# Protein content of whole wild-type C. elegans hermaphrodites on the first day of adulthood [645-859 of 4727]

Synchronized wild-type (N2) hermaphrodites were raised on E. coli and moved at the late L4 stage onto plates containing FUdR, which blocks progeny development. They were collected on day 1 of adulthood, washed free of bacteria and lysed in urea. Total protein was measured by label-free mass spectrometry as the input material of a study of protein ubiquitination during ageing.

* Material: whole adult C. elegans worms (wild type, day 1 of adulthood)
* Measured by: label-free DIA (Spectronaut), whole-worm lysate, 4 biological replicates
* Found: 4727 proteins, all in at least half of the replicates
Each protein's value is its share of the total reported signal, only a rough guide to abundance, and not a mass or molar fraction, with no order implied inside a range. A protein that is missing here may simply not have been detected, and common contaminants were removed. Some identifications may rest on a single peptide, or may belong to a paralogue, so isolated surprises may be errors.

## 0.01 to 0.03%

| symbol | name |
| --- | --- |
| 4D656 | Endoplasmic reticulum transmembrane protein |
| abcf-2 | ABC transporter, class F |
| acdh-1 | Acyl CoA DeHydrogenase |
| acdh-12 | Acyl CoA DeHydrogenase |
| acdh-7 | Acyl CoA DeHydrogenase |
| acdh-9 | Acyl CoA DeHydrogenase |
| acly-1 | Probable ATP-citrate synthase |
| acs-14 | Fatty Acid CoA Synthetase family |
| acs-4 | Fatty Acid CoA Synthetase family |
| act-2 | Actin-2 |
| agxt-1 | Serine--pyruvate aminotransferase |
| alh-3 | 10-formyltetrahydrofolate dehydrogenase |
| alp-1 | ALP/Enigma encoding |
| ampd-1 | AMP deaminase |
| aqp-2 | AQuaPorin or aquaglyceroporin related |
| art-1 | Probable very-long-chain enoyl-CoA reductase art-1 |
| arx-1 | Actin-related protein 3 |
| asb-1 | ATP synthase F(0) complex subunit B1, mitochondrial |
| atad-3 | ATPase family AAA domain-containing protein 3 |
| attf-2 | AT hook Transcription Factor family |
| atx-2 | Ataxin-2 homolog |
| B0238.1 | Carboxylic ester hydrolase |
| B0250.5 | Probable 3-hydroxyisobutyrate dehydrogenase, mitochondrial |
| B0272.3 | Probable 3-hydroxyacyl-CoA dehydrogenase B0272.3 |
| B0511.6 | RNA helicase |
| C05D11.1 | Uncharacterized protein C05D11.1 |
| C14F11.4 | AIP3 domain-containing protein |
| C18B2.5 | G domain-containing protein |
| C34C12.8 | GrpE protein homolog, mitochondrial |
| C34E7.4 | GM2 Activator Protein family member |
| C39E9.8 | DUF19 domain-containing protein |
| C42D4.1 | SXP/RAL-2 family protein Ani s 5-like cation-binding domain-containing protein |
| C44B7.5 | Uncharacterized protein C44B7.5 |
| cap-1 | F-actin-capping protein subunit alpha |
| cec-1 | Chromo domain-containing protein cec-1 |
| CELE_E02D9.1 | K Homology domain-containing protein |
| CELE_F17E9.4 | TransThyretin-Related family domain |
| CELE_F19C7.1 | Secreted protein |
| CELE_F28B4.3 | C-type LECtin |
| CELE_F33D11.10 | RNA helicase |
| CELE_F40A3.6 | Uncharacterized protein |
| CELE_F49E2.5 | Nucleolar protein 16 |
| CELE_F56D3.1 | Apple domain-containing protein |
| CELE_H03A11.2 | NLPC_P60 domain-containing protein |
| CELE_K02D7.1 | Purine nucleoside phosphorylase |
| CELE_K10C2.1 | Carboxypeptidase |
| CELE_LLC1.2 | DUF19 domain-containing protein |
| CELE_M106.3 | Prostaglandin reductase 2 |
| CELE_M60.4 | MARVEL domain-containing protein |
| CELE_R02D3.1 | Saccharopine dehydrogenase |
| CELE_R09B3.2 | RRM domain-containing protein |
| CELE_R13H4.2 | Uncharacterized protein |
| CELE_T09B4.8 | Alanine--glyoxylate aminotransferase 2, mitochondrial |
| CELE_T20D3.6 | HIG1 domain-containing protein |
| CELE_T23B3.2 | Plasma membrane proteolipid 3 |
| CELE_T27D12.1 | Major facilitator superfamily (MFS) profile domain-containing protein |
| CELE_Y32F6A.5 | Retinoid-inducible serine carboxypeptidase |
| CELE_Y39G8B.1 | NADP-dependent oxidoreductase domain-containing protein |
| CELE_Y48G1C.13 | Chitin-binding type-2 domain-containing protein |
| CELE_Y53G8AR.6 | SAP domain-containing protein |
| CELE_Y55F3AM.13 | FH2 domain-containing protein |
| CELE_Y56A3A.19 | Acyl carrier protein |
| CELE_Y57A10A.23 | Thioredoxin domain-containing protein |
| CELE_Y57G11B.5 | DUF19 domain-containing protein |
| CELE_Y69A2AR.3 | NADH dehydrogenase [ubiquinone] flavoprotein 3, mitochondrial |
| CELE_ZC373.2 | Secreted protein |
| CELE_ZC443.1 | NADP-dependent oxidoreductase domain-containing protein |
| CELE_ZK1320.9 | Acetyl-CoA hydrolase |
| CELE_ZK813.3 | FIP (Fungus-Induced Protein) Related |
| chc-1 | Probable clathrin heavy chain 1 |
| clec-65 | C-type LECtin |
| col-179 | COLlagen |
| cpi-2 | Cystatin cpi-2 |
| cpn-4 | Calponin-homology (CH) domain-containing protein |
| cpr-4 | Cathepsin B-like cysteine proteinase 4 |
| ctl-1 | Catalase-2 |
| ctl-2 | Peroxisomal catalase 1 |
| cyn-1 | Peptidyl-prolyl cis-trans isomerase 1 |
| cysl-1 | Cysteine synthase 1 |
| dars-1 | Aspartate--tRNA ligase, cytoplasmic |
| dhs-12 | DeHydrogenases, Short chain |
| dhs-6 | DeHydrogenases, Short chain |
| dic-1 | DICE1 (Deleted In Cancer) homolog |
| dif-1 | Protein dif-1 |
| dnpp-1 | Aspartyl aminopeptidase |
| dpt-1 | Dipeptidyl peptidase 3 |
| dpy-11 | DumPY: shorter than wild-type |
| dpy-30 | Dosage compensation protein dpy-30 |
| dpyd-1 | Dihydropyrimidine dehydrogenase [NADP(+)] |
| ears-1 | Glutamyl(E) Amino-acyl tRNA Synthetase |
| eif-2alpha | Eukaryotic Initiation Factor |
| eif-2beta | Eukaryotic translation initiation factor 2 subunit 2 |
| eif-2gamma | Eukaryotic Initiation Factor |
| eif-3.D | Eukaryotic translation initiation factor 3 subunit D |
| eif-3.E | Eukaryotic translation initiation factor 3 subunit E |
| eif-3.G | Eukaryotic translation initiation factor 3 subunit G |
| eif-3.H | Eukaryotic translation initiation factor 3 subunit H |
| eif-3.L | Eukaryotic translation initiation factor 3 subunit L |
| epi-1 | Laminin-like protein epi-1 |
| erfa-3 | Eukaryotic Release FActor homolog |
| F15G9.1 | Uncharacterized protein F15G9.1 |
| F38B2.4 | Adenylate kinase isoenzyme 1 |
| F54A3.5 | MICOS complex subunit Mic10 |
| fasn-1 | Fatty Acid SyNthase |
| fkb-6 | Peptidylprolyl isomerase |
| gars-1 | Glycyl Amino-acyl tRNA Synthetase |
| gas-1 | Probable NADH dehydrogenase [ubiquinone] iron-sulfur protein 2, mitochondrial |
| glb-1 | Globin-like protein |
| gld-1 | Female germline-specific tumor suppressor gld-1 |
| gldc-1 | Glycine cleavage system P protein |
| gpi-1 | Glucose-6-phosphate isomerase |
| gst-27 | Glutathione S-Transferase |
| gst-36 | Probable glutathione S-transferase gst-36 |
| gst-7 | Probable glutathione S-transferase 7 |
| heh-1 | Putative protein heh-1 |
| hpo-19 | NADH-cytochrome b5 reductase |
| hsp-17 | Heat Shock Protein |
| hsp-43 | Heat Shock Protein |
| idhb-1 | Probable isocitrate dehydrogenase [NAD] subunit beta, mitochondrial |
| ifa-4 | Intermediate filament protein ifa-4 |
| K05C4.2 | Protein jagunal homolog |
| K12H4.5 | Uncharacterized protein K12H4.5 |
| kin-1 | cAMP-dependent protein kinase catalytic subunit |
| kin-10 | Casein kinase II subunit beta |
| lbp-5 | Fatty acid-binding protein homolog 5 |
| lec-9 | Galectin |
| lfi-1 | Lin-5 (Five) Interacting protein |
| lpd-3 | LiPid Depleted |
| manf-1 | Mesencephalic astrocyte-derived neurotrophic factor homolog |
| marb-1 | Mitochondrial Associated RiBonuclease homolog |
| mct-2 | MonoCarboxylate Transporter family |
| men-1 | Malic enzyme |
| mlc-2 | Myosin regulatory light chain 2 |
| mlc-5 | Myosin-2 essential light chain |
| moma-1 | MICOS complex subunit MIC27 |
| mpz-1 | Multiple PDZ domain protein |
| mrpl-12 | Mitochondrial Ribosomal Protein, Large |
| mrpl-54 | Mitochondrial Ribosomal Protein, Large |
| msp-77 | Major sperm protein 77/79 |
| nars-1 | Asparagine--tRNA ligase, cytoplasmic |
| ncs-2 | Neuronal calcium sensor 2 |
| ndub-2 | Probable NADH dehydrogenase [ubiquinone] 1 beta subcomplex subunit 2, mitochondrial |
| nduf-6 | Probable NADH dehydrogenase [ubiquinone] iron-sulfur protein 6, mitochondrial |
| nduo-1 | NADH-ubiquinone oxidoreductase chain 1 |
| nep-22 | NEPrilysin metallopeptidase family |
| nkb-1 | Sodium/potassium-transporting ATPase subunit beta-1 |
| npp-9 | Nuclear Pore complex Protein |
| nrfl-1 | Na(+)/H(+) exchange regulatory cofactor-like protein nrfl-1 |
| nuo-1 | NADH Ubiquinone Oxidoreductase |
| nuo-4 | NADH dehydrogenase [ubiquinone] 1 alpha subcomplex subunit 10, mitochondrial |
| osm-11 | Notch ligand osm-11 |
| paa-1 | Probable serine/threonine-protein phosphatase PP2A regulatory subunit |
| pas-2 | Proteasome subunit alpha type-2 |
| pas-3 | Proteasome subunit alpha type-4 |
| pas-5 | Proteasome subunit alpha type-5 |
| pas-6 | Proteasome subunit alpha type-1 |
| pas-7 | Proteasome subunit alpha type-3 |
| pat-12 | Protein pat-12 |
| pbs-1 | Proteasome subunit beta type |
| pdhb-1 | Pyruvate dehydrogenase E1 component subunit beta, mitochondrial |
| pfd-1 | Probable prefoldin subunit 1 |
| pfk-1.1 | ATP-dependent 6-phosphofructokinase 1 |
| pgam-5 | Serine/threonine-protein phosphatase Pgam5, mitochondrial |
| pgl-1 | Guanyl-specific ribonuclease pgl-1 |
| pqn-22 | Prion-like-(Q/N-rich)-domain-bearing protein |
| pqn-59 | Prion-like (glutamine/asparagine-rich) domain bearing protein pqn-59 |
| pyc-1 | Pyruvate carboxylase 1 |
| qars-1 | Probable glutamine--tRNA ligase |
| rad-51 | RAD51 short isoform |
| ran-3 | Regulator of chromosome condensation |
| rde-12 | DEAD-box ATP-dependent RNA helicase rde-12 |
| rho-1 | Ras-like GTP-binding protein rhoA |
| rhr-1 | RH (Rhesus) antigen Related |
| ribo-1 | Dolichyl-diphosphooligosaccharide--protein glycosyltransferase subunit 1 |
| rnp-4 | RNA-binding protein rnp-4 |
| rnr-2 | Ribonucleoside-diphosphate reductase small chain |
| rpa-2 | Replication Protein A homolog |
| rpn-1 | Proteasome Regulatory Particle, Non-ATPase-like |
| rpn-11 | 26S proteasome non-ATPase regulatory subunit 14 |
| rpn-2 | 26S proteasome non-ATPase regulatory subunit 1 |
| rpn-8 | Proteasome Regulatory Particle, Non-ATPase-like |
| rpt-1 | 26S proteasome regulatory subunit 7 |
| sdhd-1 | Putative succinate dehydrogenase [ubiquinone] cytochrome b small subunit, mitochondrial |
| skr-1 | Skp1-related protein |
| slc-25a10 | Mitochondrial dicarboxylate carrier |
| snb-1 | Synaptobrevin-1 |
| snr-3 | Probable small nuclear ribonucleoprotein Sm D1 |
| sod-1 | Superoxide dismutase [Cu-Zn] |
| spg-7 | AFG3-like protein spg-7 |
| sucl-2 | Succinate--CoA ligase |
| T20B12.7 | Anamorsin homolog |
| T22D1.3 | Inosine-5'-monophosphate dehydrogenase |
| tag-225 | Putative metalloproteinase inhibitor tag-225 |
| tars-1 | Threonine--tRNA ligase, cytoplasmic |
| tcc-1 | Transmembrane and Coiled-Coil protein |
| tfg-1 | Protein tfg-1 |
| tin-10 | Mitochondrial import inner membrane translocase subunit Tim10 |
| tin-13 | Mitochondrial import inner membrane translocase subunit tim-13 |
| tnt-4 | TropoNin T |
| ttn-1 | Titin homolog |
| ttr-6 | TransThyretin-Related family domain |
| ttx-7 | Inositol monophosphatase ttx-7 |
| ubc-18 | Ubiquitin-conjugating enzyme E2 ubc-18 |
| ubh-4 | Ubiquitin carboxyl-terminal hydrolase ubh-4 |
| ucr-11 | Ubiquinol-Cytochrome c oxidoReductase complex |
| ucr-2.2 | Ubiquinol-Cytochrome c oxidoReductase complex |
| ugt-22 | UDP-glucuronosyltransferase |
| ugt-62 | UDP-glucuronosyltransferase |
| vab-10 | Microtubule-actin cross-linking factor 1 |
| vbh-1 | Vasa-and Belle-like Helicase |
| vha-1 | V-type proton ATPase 16 kDa proteolipid subunit c 1 |
| vha-16 | Vacuolar H ATPase |
| vha-19 | V-type proton ATPase subunit S1 |
| Y54F10AM.8 | Putative phospholipase B-like 3 |
| ZK632.9 | Uncharacterized protein ZK632.9 |